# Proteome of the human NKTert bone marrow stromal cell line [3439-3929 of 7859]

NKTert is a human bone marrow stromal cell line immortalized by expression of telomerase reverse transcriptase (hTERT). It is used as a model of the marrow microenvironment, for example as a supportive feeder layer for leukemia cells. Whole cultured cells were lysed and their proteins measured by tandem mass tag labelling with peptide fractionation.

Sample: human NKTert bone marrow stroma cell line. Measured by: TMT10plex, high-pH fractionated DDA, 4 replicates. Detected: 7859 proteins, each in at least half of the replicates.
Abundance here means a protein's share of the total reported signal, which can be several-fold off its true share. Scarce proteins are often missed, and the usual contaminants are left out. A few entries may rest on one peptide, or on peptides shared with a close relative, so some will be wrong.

| Rank | Gene | Accession | Share (ppm) |
| --- | --- | --- | --- |
| 3439 | ACAA1 | P09110 | 58 |
| 3440 | CEBPB | P17676 | 58 |
| 3441 | TPP1 | O14773 | 58 |
| 3442 | GGA3 | Q9NZ52 | 58 |
| 3443 | PCLAF | Q15004 | 58 |
| 3444 | CCDC91 | Q7Z6B0 | 58 |
| 3445 | CCDC25 | Q86WR0 | 58 |
| 3446 | FTH1 | P02794 | 58 |
| 3447 | FARS2 | O95363 | 58 |
| 3448 | FIS1 | Q9Y3D6 | 58 |
| 3449 | FAM210B | Q96KR6 | 58 |
| 3450 | MIPEP | Q99797 | 58 |
| 3451 | VPS36 | Q86VN1 | 58 |
| 3452 | TP53BP2 | Q13625 | 58 |
| 3453 | DCUN1D1 | Q96GG9 | 58 |
| 3454 | MTPN | P58546 | 58 |
| 3455 | SNF8 | Q96H20 | 58 |
| 3456 | RABEPK | Q7Z6M1 | 58 |
| 3457 | SDC4 | P31431 | 58 |
| 3458 | NSUN4 | Q96CB9 | 58 |
| 3459 | MCU | Q8NE86 | 58 |
| 3460 | ALAD | P13716 | 58 |
| 3461 | ATP5PO | P48047 | 58 |
| 3462 | ELP4 | Q96EB1 | 58 |
| 3463 | UBE2S | Q16763 | 58 |
| 3464 | RINT1 | Q6NUQ1 | 58 |
| 3465 | IDH3G | P51553 | 58 |
| 3466 | CCDC137 | I3L0U5 | 57 |
| 3467 | LZIC | Q8WZA0 | 57 |
| 3468 | LANCL2 | Q9NS86 | 57 |
| 3469 | NDUFA4 | O00483 | 57 |
| 3470 | UBE2H | P62256 | 57 |
| 3471 | NELFA | A0A0C4DFX9 | 57 |
| 3472 | ZNF318 | Q5VUA4 | 57 |
| 3473 | PLBD2 | Q8NHP8 | 57 |
| 3474 | SGTB | D6RFW1 | 57 |
| 3475 | PRKACB | P22694 | 57 |
| 3476 | AKT1S1 | Q96B36 | 57 |
| 3477 | STRIP1 | Q5VSL9 | 57 |
| 3478 | EMILIN1 | Q9Y6C2 | 57 |
| 3479 | RUFY3 | Q7L099 | 57 |
| 3480 | CEP164 | Q9UPV0 | 57 |
| 3481 | CAMK1 | Q14012 | 57 |
| 3482 | USP33 | Q8TEY7 | 57 |
| 3483 | GLB1 | P16278 | 57 |
| 3484 | INPP5F | A0A0J9YY79 | 56 |
| 3485 | FAM111A | Q96PZ2 | 56 |
| 3486 | COX6B1 | P14854 | 56 |
| 3487 | ARL3 | P36405 | 56 |
| 3488 | SIPA1L3 | O60292 | 56 |
| 3489 | MTHFS | P49914 | 56 |
| 3490 | CCDC58 | C9JQ41 | 56 |
| 3491 | PLEKHA5 | Q9HAU0 | 56 |
| 3492 | PRPH | F8W835 | 56 |
| 3493 | SNUPN | H3BUB4 | 56 |
| 3494 | SLC39A14 | Q15043 | 56 |
| 3495 | EOGT | Q5NDL2 | 56 |
| 3496 | C7orf25 | Q9BPX7 | 56 |
| 3497 | SHTN1 | A0MZ66 | 56 |
| 3498 | SNRPF | P62306 | 56 |
| 3499 | SEC11A | H0YNG3 | 56 |
| 3500 | ATP5MC1 | D6R9H7 | 56 |
| 3501 | ARL8B | Q9NVJ2 | 56 |
| 3502 | NDUFS8 | E9PPW7 | 56 |
| 3503 | RANBP6 | O60518 | 56 |
| 3504 | RBM42 | K7EP90 | 56 |
| 3505 | DIAPH3 | Q9NSV4 | 56 |
| 3506 | ASMTL | O95671 | 56 |
| 3507 | MECP2 | P51608 | 56 |
| 3508 | ORC5 | G3V0H0 | 56 |
| 3509 | CASP7 | P55210 | 56 |
| 3510 | AKAP17A | Q02040 | 56 |
| 3511 | PTX3 | P26022 | 56 |
| 3512 | KIAA1217 | Q5T5P2 | 56 |
| 3513 | MTX2 | O75431 | 56 |
| 3514 | UBXN6 | Q9BZV1 | 56 |
| 3515 | ORC3 | Q9UBD5 | 56 |
| 3516 | PAWR | Q96IZ0 | 56 |
| 3517 | IMP4 | H0Y714 | 56 |
| 3518 | ZNF148 | Q9UQR1 | 56 |
| 3519 | NTAN1 | Q96AB6 | 56 |
| 3520 | INTS5 | Q6P9B9 | 56 |
| 3521 | PHKB | Q93100 | 56 |
| 3522 | PEX14 | O75381 | 56 |
| 3523 | PYROXD1 | Q8WU10 | 56 |
| 3524 | MRPL44 | Q9H9J2 | 56 |
| 3525 | STARD13 | Q9Y3M8 | 56 |
| 3526 | GLT8D1 | Q68CQ7 | 55 |
| 3527 | STX18 | D6RF48 | 55 |
| 3528 | DYNLRB1 | Q9NP97 | 55 |
| 3529 | PSPH | C9JBI3 | 55 |
| 3530 | SENP1 | Q9P0U3 | 55 |
| 3531 | CAVIN3 | Q969G5 | 55 |
| 3532 | MRPL9 | Q9BYD2 | 55 |
| 3533 | AMDHD2 | Q9Y303 | 55 |
| 3534 | CROCC | Q5TZA2 | 55 |
| 3535 | CCNDBP1 | O95273 | 55 |
| 3536 | RPL36A | J3KQN4 | 55 |
| 3537 | MAPKAPK2 | P49137 | 55 |
| 3538 | CYB5B | O43169 | 55 |
| 3539 | PIBF1 | A0A087WUI6 | 55 |
| 3540 | PDLIM2 | B3KPU0 | 55 |
| 3541 | ROBO1 | A0A087WTM1 | 55 |
| 3542 | METTL16 | Q86W50 | 55 |
| 3543 | ABRAXAS2 | Q15018 | 55 |
| 3544 | CNOT4 | O95628 | 55 |
| 3545 | CHLSN | Q9BRJ6 | 55 |
| 3546 | GSK3B | P49841 | 55 |
| 3547 | KHDRBS3 | O75525 | 55 |
| 3548 | ZNF512 | G3XAG1 | 55 |
| 3549 | ITGA11 | Q9UKX5 | 55 |
| 3550 | SGO2 | Q562F6 | 55 |
| 3551 | RAB12 | Q6IQ22 | 55 |
| 3552 | ZZEF1 | O43149 | 55 |
| 3553 | TMEM33 | P57088 | 55 |
| 3554 | EVI5 | O60447 | 55 |
| 3555 | CCNH | P51946 | 55 |
| 3556 | MRPL20 | Q9BYC9 | 55 |
| 3557 | EMP2 | P54851 | 55 |
| 3558 | ITPRIP | Q8IWB1 | 55 |
| 3559 | PNPO | Q9NVS9 | 55 |
| 3560 | ACY1 | Q03154 | 55 |
| 3561 | PARD3 | Q5VWV2 | 55 |
| 3562 | IPO13 | O94829 | 54 |
| 3563 | BCAT2 | O15382 | 54 |
| 3564 | WWC2 | Q6AWC2 | 54 |
| 3565 | ANK2 | H0Y931 | 54 |
| 3566 | ATP5F1E | P56381 | 54 |
| 3567 | SUGP1 | Q8IWZ8 | 54 |
| 3568 | PDCD10 | C9J5C3 | 54 |
| 3569 | SPARC | P09486 | 54 |
| 3570 | CRKL | P46109 | 54 |
| 3571 | EIF4ENIF1 | B1AKL4 | 54 |
| 3572 | TIGAR | Q9NQ88 | 54 |
| 3573 | IRF2BP2 | Q7Z5L9 | 54 |
| 3574 | RAP1B | E7ESV4 | 54 |
| 3575 | NDUFA7 | O95182 | 54 |
| 3576 | E7EQ34 | E7EQ34 | 54 |
| 3577 | CD2BP2 | O95400 | 54 |
| 3578 | ABI3BP | D3YTG3 | 54 |
| 3579 | LSM6 | P62312 | 54 |
| 3580 | ABT1 | Q9ULW3 | 54 |
| 3581 | TMEM14C | Q9P0S9 | 54 |
| 3582 | PUS1 | F5H1S9 | 54 |
| 3583 | PHPT1 | Q9NRX4 | 54 |
| 3584 | CREBBP | Q92793 | 54 |
| 3585 | TANGO6 | Q9C0B7 | 54 |
| 3586 | POSTN | Q15063 | 54 |
| 3587 | CEP192 | Q8TEP8 | 54 |
| 3588 | COX14 | Q96I36 | 54 |
| 3589 | TDP1 | E7EPD8 | 54 |
| 3590 | MAP7D3 | Q8IWC1 | 54 |
| 3591 | SHC1 | P29353 | 54 |
| 3592 | UBL4A | P11441 | 54 |
| 3593 | SLBP | F8W8D3 | 54 |
| 3594 | NKAP | Q8N5F7 | 54 |
| 3595 | CTBP1 | Q13363 | 54 |
| 3596 | NDRG1 | Q92597 | 54 |
| 3597 | CAV2 | P51636 | 54 |
| 3598 | COG5 | Q9UP83 | 53 |
| 3599 | GPSM1 | A0A0A0MSK4 | 53 |
| 3600 | NIPSNAP2 | O75323 | 53 |
| 3601 | KIF1C | O43896 | 53 |
| 3602 | PGLS | O95336 | 53 |
| 3603 | RAD1 | O60671 | 53 |
| 3604 | RPS26 | P62854 | 53 |
| 3605 | MINK1 | Q8N4C8 | 53 |
| 3606 | CD59 | E9PNW4 | 53 |
| 3607 | PIK3R2 | O00459 | 53 |
| 3608 | MEMO1 | Q9Y316 | 53 |
| 3609 | RBMS2 | F8W1T6 | 53 |
| 3610 | GCLM | P48507 | 53 |
| 3611 | CDK16 | Q00536 | 53 |
| 3612 | DENND6A | Q8IWF6 | 53 |
| 3613 | SENP3 | Q9H4L4 | 53 |
| 3614 | FOCAD | Q5VW36 | 53 |
| 3615 | C1GALT1 | Q9NS00 | 53 |
| 3616 | RNGTT | O60942 | 53 |
| 3617 | GGCX | P38435 | 53 |
| 3618 | DCTN5 | Q9BTE1 | 53 |
| 3619 | PPP4R3B | Q5MIZ7 | 53 |
| 3620 | PLEKHM2 | Q8IWE5 | 53 |
| 3621 | ATP5J2 | G3V325 | 53 |
| 3622 | IFI35 | P80217 | 52 |
| 3623 | TNPO2 | O14787 | 52 |
| 3624 | MTO1 | Q9Y2Z2 | 52 |
| 3625 | ISOC1 | Q96CN7 | 52 |
| 3626 | MIB1 | Q86YT6 | 52 |
| 3627 | POLD2 | P49005 | 52 |
| 3628 | ACOT8 | O14734 | 52 |
| 3629 | TAP1 | A0A140T9T7 | 52 |
| 3630 | EPM2AIP1 | Q7L775 | 52 |
| 3631 | FYTTD1 | Q96QD9 | 52 |
| 3632 | HMG20A | Q9NP66 | 52 |
| 3633 | MOCS2 | O96007 | 52 |
| 3634 | YTHDF1 | Q9BYJ9 | 52 |
| 3635 | SLC25A16 | P16260 | 52 |
| 3636 | ZEB2 | A0JP08 | 52 |
| 3637 | INTS4 | Q96HW7 | 52 |
| 3638 | WLS | Q5T9L3 | 52 |
| 3639 | ACOX3 | O15254 | 52 |
| 3640 | HMGCL | P35914 | 52 |
| 3641 | YEATS4 | F8W0J4 | 52 |
| 3642 | FN3KRP | Q9HA64 | 52 |
| 3643 | DNTTIP1 | Q9H147 | 52 |
| 3644 | MOSPD2 | Q8NHP6 | 52 |
| 3645 | NMRAL1 | Q9HBL8 | 52 |
| 3646 | CRYZL1 | A6NMA8 | 52 |
| 3647 | ATG4C | Q96DT6 | 52 |
| 3648 | GNB4 | Q9HAV0 | 52 |
| 3649 | CASP3 | P42574 | 52 |
| 3650 | HEATR3 | Q7Z4Q2 | 52 |
| 3651 | FBXL18 | Q96ME1 | 52 |
| 3652 | MRPL19 | P49406 | 51 |
| 3653 | PPIL2 | Q13356 | 51 |
| 3654 | PEX11B | O96011 | 51 |
| 3655 | NDUFA2 | O43678 | 51 |
| 3656 | FKBP7 | Q9Y680 | 51 |
| 3657 | NAXE | Q8NCW5 | 51 |
| 3658 | EMC3 | Q9P0I2 | 51 |
| 3659 | YES1 | J3QRU1 | 51 |
| 3660 | NDUFAF4 | Q9P032 | 51 |
| 3661 | DNAJC25 | Q9H1X3 | 51 |
| 3662 | HEATR6 | A0A087WXZ7 | 51 |
| 3663 | RHOT2 | Q8IXI1 | 51 |
| 3664 | GTF3C2 | Q8WUA4 | 51 |
| 3665 | ZMYM3 | A6NHB5 | 51 |
| 3666 | CASP6 | P55212 | 51 |
| 3667 | NSMCE2 | E5RFJ1 | 51 |
| 3668 | PRMT7 | Q9NVM4 | 51 |
| 3669 | MRPL40 | Q9NQ50 | 51 |
| 3670 | SMIM12 | Q96EX1 | 51 |
| 3671 | DHX34 | Q14147 | 51 |
| 3672 | MOCS3 | O95396 | 51 |
| 3673 | EP400 | Q96L91 | 51 |
| 3674 | DHX33 | Q9H6R0 | 51 |
| 3675 | CBWD2 | C9J3G2 | 51 |
| 3676 | UBE2D3 | A0A087WY85 | 51 |
| 3677 | TBCK | Q8TEA7 | 51 |
| 3678 | DTNBP1 | Q96EV8 | 51 |
| 3679 | ZNHIT6 | Q9NWK9 | 51 |
| 3680 | MAN2C1 | Q9NTJ4 | 51 |
| 3681 | HINT2 | Q9BX68 | 51 |
| 3682 | XYLB | O75191 | 51 |
| 3683 | THG1L | Q9NWX6 | 51 |
| 3684 | NDRG3 | Q5TH30 | 51 |
| 3685 | MINPP1 | Q9UNW1 | 51 |
| 3686 | PRKCI | P41743 | 51 |
| 3687 | XIAP | P98170 | 51 |
| 3688 | MIER1 | Q8N108 | 51 |
| 3689 | VPS13A | Q96RL7 | 51 |
| 3690 | METTL5 | B8ZZC8 | 51 |
| 3691 | RNASEH1 | O60930 | 51 |
| 3692 | ABL1 | P00519 | 50 |
| 3693 | NUDT2 | P50583 | 50 |
| 3694 | CIZ1 | F5H2X7 | 50 |
| 3695 | HIBADH | P31937 | 50 |
| 3696 | GTPBP10 | A4D1E9 | 50 |
| 3697 | SLC30A1 | Q9Y6M5 | 50 |
| 3698 | TCF20 | Q9UGU0 | 50 |
| 3699 | FBXO30 | Q8TB52 | 50 |
| 3700 | WASHC2A | Q641Q2 | 50 |
| 3701 | FNBP4 | Q8N3X1 | 50 |
| 3702 | MTX1 | Q13505 | 50 |
| 3703 | STX12 | Q86Y82 | 50 |
| 3704 | ELL | P55199 | 50 |
| 3705 | AAR2 | Q9Y312 | 50 |
| 3706 | ZFP91 | Q96JP5 | 50 |
| 3707 | GPAA1 | O43292 | 50 |
| 3708 | WDR4 | P57081 | 50 |
| 3709 | HSPA2 | P54652 | 50 |
| 3710 | PREB | Q9HCU5 | 50 |
| 3711 | BAZ2A | F8VU39 | 50 |
| 3712 | ADISSP | Q9GZN8 | 50 |
| 3713 | ACTN2 | P35609 | 50 |
| 3714 | ZDHHC13 | Q8IUH4 | 50 |
| 3715 | STK25 | O00506 | 50 |
| 3716 | TBC1D4 | O60343 | 50 |
| 3717 | NCK2 | O43639 | 50 |
| 3718 | ARMCX3 | Q9UH62 | 50 |
| 3719 | NCAPH2 | Q6IBW4 | 50 |
| 3720 | MMP2 | P08253 | 50 |
| 3721 | DCTD | P32321 | 50 |
| 3722 | FASTKD5 | Q7L8L6 | 50 |
| 3723 | HSF1 | E9PMQ6 | 50 |
| 3724 | NDUFA12 | Q9UI09 | 50 |
| 3725 | NUDT3 | O95989 | 50 |
| 3726 | ZMYND11 | B7Z2J6 | 50 |
| 3727 | LZTFL1 | Q9NQ48 | 50 |
| 3728 | UCKL1 | Q9NWZ5 | 50 |
| 3729 | ARHGEF12 | Q9NZN5 | 50 |
| 3730 | MED1 | Q15648 | 49 |
| 3731 | TKFC | A0A087WUL0 | 49 |
| 3732 | LRCH3 | Q96II8 | 49 |
| 3733 | SUMO2 | P61956 | 49 |
| 3734 | SORCS2 | B5MED8 | 49 |
| 3735 | RSBN1 | A0A087WWP8 | 49 |
| 3736 | TMX2 | Q9Y320 | 49 |
| 3737 | THADA | Q6YHU6 | 49 |
| 3738 | NUDT19 | A8MXV4 | 49 |
| 3739 | CCDC90B | E9PKQ5 | 49 |
| 3740 | MRPL53 | Q96EL3 | 49 |
| 3741 | ELOVL5 | A0A0A0MTI6 | 49 |
| 3742 | SMARCD1 | Q96GM5 | 49 |
| 3743 | FAM83D | A0A087WXK8 | 49 |
| 3744 | IMPACT | Q9P2X3 | 49 |
| 3745 | POLR2K | P53803 | 49 |
| 3746 | HEG1 | Q9ULI3 | 49 |
| 3747 | GGA1 | Q9UJY5 | 49 |
| 3748 | PPP6R1 | Q9UPN7 | 49 |
| 3749 | VPS41 | P49754 | 49 |
| 3750 | DCTN6 | O00399 | 49 |
| 3751 | RFX1 | P22670 | 49 |
| 3752 | RABEP2 | Q9H5N1 | 49 |
| 3753 | CHML | P26374 | 49 |
| 3754 | PRPF38A | Q8NAV1 | 49 |
| 3755 | CANT1 | Q8WVQ1 | 49 |
| 3756 | STXBP6 | Q8NFX7 | 49 |
| 3757 | APTX | Q7Z2E3 | 49 |
| 3758 | ARF5 | P84085 | 49 |
| 3759 | PCBD1 | P61457 | 49 |
| 3760 | TSSC4 | Q9Y5U2 | 49 |
| 3761 | SNCA | E7EPV7 | 49 |
| 3762 | STK38 | Q15208 | 49 |
| 3763 | AGL | P35573 | 49 |
| 3764 | PSMB9 | P28065 | 48 |
| 3765 | IGBP1 | P78318 | 48 |
| 3766 | BCAR3 | O75815 | 48 |
| 3767 | SPDL1 | Q96EA4 | 48 |
| 3768 | HYPK | Q9NX55 | 48 |
| 3769 | NARS2 | Q96I59 | 48 |
| 3770 | GNAI2 | P04899 | 48 |
| 3771 | SRXN1 | Q9BYN0 | 48 |
| 3772 | EDEM3 | Q9BZQ6 | 48 |
| 3773 | SSR4 | P51571 | 48 |
| 3774 | PTPN14 | Q15678 | 48 |
| 3775 | ATF7IP | Q6VMQ6 | 48 |
| 3776 | PIEZO1 | Q92508 | 48 |
| 3777 | SNX4 | O95219 | 48 |
| 3778 | USP3 | H0YKU8 | 48 |
| 3779 | UFSP2 | Q9NUQ7 | 48 |
| 3780 | NAA16 | Q6N069 | 48 |
| 3781 | PDCL | Q13371 | 48 |
| 3782 | CDK17 | Q00537 | 48 |
| 3783 | STX2 | P32856 | 48 |
| 3784 | CISD1 | Q9NZ45 | 48 |
| 3785 | SMARCA1 | A0A0A0MRP6 | 48 |
| 3786 | SLC2A3 | P11169 | 48 |
| 3787 | TMEM87B | Q96K49 | 48 |
| 3788 | MB21D2 | Q8IYB1 | 48 |
| 3789 | TAX1BP3 | O14907 | 48 |
| 3790 | CDC34 | P49427 | 48 |
| 3791 | RORA | P35398 | 48 |
| 3792 | VMA21 | Q3ZAQ7 | 48 |
| 3793 | ERCC4 | Q92889 | 48 |
| 3794 | SLC39A7 | A0A087WTX2 | 48 |
| 3795 | SPC24 | K7EJH0 | 48 |
| 3796 | HLCS | P50747 | 48 |
| 3797 | MRPL15 | Q9P015 | 48 |
| 3798 | DAP | P51397 | 48 |
| 3799 | UEVLD | Q8IX04 | 48 |
| 3800 | SETDB1 | E9PRF4 | 48 |
| 3801 | NEU1 | Q99519 | 48 |
| 3802 | MCRIP1 | C9JLW8 | 48 |
| 3803 | LEO1 | Q8WVC0 | 48 |
| 3804 | DENND4C | Q5VZ89 | 48 |
| 3805 | FAU | E9PR30 | 48 |
| 3806 | EXOG | Q9Y2C4 | 48 |
| 3807 | POLR1G | O15446 | 48 |
| 3808 | HPCAL1 | P37235 | 48 |
| 3809 | DENND10 | Q8TCE6 | 48 |
| 3810 | CKAP2 | Q8WWK9 | 48 |
| 3811 | ITPR2 | Q14571 | 48 |
| 3812 | MYEF2 | A0A0A0MQW0 | 47 |
| 3813 | LMAN2L | Q9H0V9 | 47 |
| 3814 | RPE | Q96AT9 | 47 |
| 3815 | L2HGDH | C9JVN9 | 47 |
| 3816 | ABI1 | A0A0A0MRT6 | 47 |
| 3817 | GPAT4 | Q86UL3 | 47 |
| 3818 | LRSAM1 | Q6UWE0 | 47 |
| 3819 | APLP2 | Q06481 | 47 |
| 3820 | DUS2 | Q9NX74 | 47 |
| 3821 | MTERF3 | Q96E29 | 47 |
| 3822 | TRIM3 | O75382 | 47 |
| 3823 | TMEM70 | Q9BUB7 | 47 |
| 3824 | PPP1CC | P36873 | 47 |
| 3825 | SURF2 | Q15527 | 47 |
| 3826 | SNX7 | Q9UNH6 | 47 |
| 3827 | UBA7 | P41226 | 47 |
| 3828 | DHX32 | Q7L7V1 | 47 |
| 3829 | CEP43 | O95684 | 47 |
| 3830 | SMARCD2 | B9EGA3 | 47 |
| 3831 | PTBP3 | O95758 | 47 |
| 3832 | SCO1 | J3QL56 | 47 |
| 3833 | RIOK1 | Q9BRS2 | 47 |
| 3834 | DDX51 | Q8N8A6 | 47 |
| 3835 | CNRIP1 | B8ZZB8 | 47 |
| 3836 | TYK2 | E9PM19 | 47 |
| 3837 | DERA | Q9Y315 | 47 |
| 3838 | TFPI2 | P48307 | 47 |
| 3839 | NRAS | P01111 | 47 |
| 3840 | SLC25A46 | Q96AG3 | 47 |
| 3841 | KHDC4 | Q7Z7F0 | 47 |
| 3842 | MARK2 | E9PC69 | 47 |
| 3843 | PPM1F | B5MCT7 | 47 |
| 3844 | FAM210A | K7EK00 | 47 |
| 3845 | ARIH2 | O95376 | 46 |
| 3846 | NDUFA1 | O15239 | 46 |
| 3847 | CACTIN | Q8WUQ7 | 46 |
| 3848 | C16ORF58 | H3BR29 | 46 |
| 3849 | LAMP2 | P13473 | 46 |
| 3850 | TMED1 | Q13445 | 46 |
| 3851 | VTI1B | Q9UEU0 | 46 |
| 3852 | NIT1 | Q86X76 | 46 |
| 3853 | CNTN3 | Q9P232 | 46 |
| 3854 | RAC2 | P15153 | 46 |
| 3855 | PPP2R3A | Q06190 | 46 |
| 3856 | DDHD1 | Q8NEL9 | 46 |
| 3857 | ENSA | A6NMQ3 | 46 |
| 3858 | B4GALT4 | C9J3R8 | 46 |
| 3859 | RALGPS2 | Q86X27 | 46 |
| 3860 | MCUB | Q9NWR8 | 46 |
| 3861 | ZFAND1 | Q8TCF1 | 46 |
| 3862 | SNX12 | A0A087X0R6 | 46 |
| 3863 | TOP3A | Q13472 | 46 |
| 3864 | SERPINE2 | P07093 | 46 |
| 3865 | GNAI3 | P08754 | 46 |
| 3866 | TTC39C | Q8N584 | 46 |
| 3867 | NKTR | P30414 | 46 |
| 3868 | LRRC15 | Q8TF66 | 46 |
| 3869 | MRPL58 | Q14197 | 46 |
| 3870 | CTDP1 | Q9Y5B0 | 46 |
| 3871 | RPF1 | Q9H9Y2 | 46 |
| 3872 | TEAD1 | H0YE88 | 46 |
| 3873 | AGRN | O00468 | 46 |
| 3874 | KCTD3 | Q9Y597 | 46 |
| 3875 | E2F8 | A0AVK6 | 46 |
| 3876 | DMXL1 | Q9Y485 | 46 |
| 3877 | CLEC16A | Q2KHT3 | 46 |
| 3878 | HS2ST1 | Q7LGA3 | 46 |
| 3879 | RPUSD3 | Q6P087 | 46 |
| 3880 | ZNF787 | Q6DD87 | 46 |
| 3881 | NPM3 | O75607 | 46 |
| 3882 | CCNA2 | P20248 | 46 |
| 3883 | MPG | A2IDA3 | 46 |
| 3884 | RAB4A | P20338 | 45 |
| 3885 | SCAMP3 | O14828 | 45 |
| 3886 | GLA | P06280 | 45 |
| 3887 | MMGT1 | Q8N4V1 | 45 |
| 3888 | RALGAPB | Q86X10 | 45 |
| 3889 | AP2S1 | M0QYZ2 | 45 |
| 3890 | MFF | Q9GZY8 | 45 |
| 3891 | ATP8B1 | O43520 | 45 |
| 3892 | MTG2 | Q9H4K7 | 45 |
| 3893 | NFIX | Q14938 | 45 |
| 3894 | DPYD | Q12882 | 45 |
| 3895 | LYSMD2 | Q8IV50 | 45 |
| 3896 | TNRC18 | H9KVB4 | 45 |
| 3897 | HECTD3 | Q5T447 | 45 |
| 3898 | CENPC | Q03188 | 45 |
| 3899 | COG8 | Q96MW5 | 45 |
| 3900 | L3HYPDH | Q96EM0 | 45 |
| 3901 | KIAA2013 | Q8IYS2 | 45 |
| 3902 | GATD1 | Q8NB37 | 45 |
| 3903 | SDF2 | Q99470 | 45 |
| 3904 | DYM | Q7RTS9 | 45 |
| 3905 | CERS2 | H0YKH6 | 45 |
| 3906 | SOS1 | G5E9C8 | 45 |
| 3907 | ATAD1 | Q8NBU5 | 45 |
| 3908 | FMN2 | Q9NZ56 | 45 |
| 3909 | RPP40 | O75818 | 45 |
| 3910 | DHODH | Q02127 | 45 |
| 3911 | ARMC8 | Q8IUR7 | 45 |
| 3912 | GRN | P28799 | 45 |
| 3913 | APBA3 | O96018 | 45 |
| 3914 | PSD3 | E5RIH3 | 45 |
| 3915 | ASAH1 | E7EMM4 | 44 |
| 3916 | MKLN1 | Q9UL63 | 44 |
| 3917 | DBR1 | Q9UK59 | 44 |
| 3918 | MYH14 | Q7Z406 | 44 |
| 3919 | GARRE1 | O15063 | 44 |
| 3920 | FAM118B | E9PMJ2 | 44 |
| 3921 | RNF25 | Q96BH1 | 44 |
| 3922 | PTPN9 | P43378 | 44 |
| 3923 | hCG_1984214 | I3L0E3 | 44 |
| 3924 | FOXK2 | Q01167 | 44 |
| 3925 | TMED5 | Q9Y3A6 | 44 |
| 3926 | NAB2 | Q15742 | 44 |
| 3927 | ARHGEF11 | O15085 | 44 |
| 3928 | CNST | Q6PJW8 | 44 |
| 3929 | MRPS34 | C9JJ19 | 44 |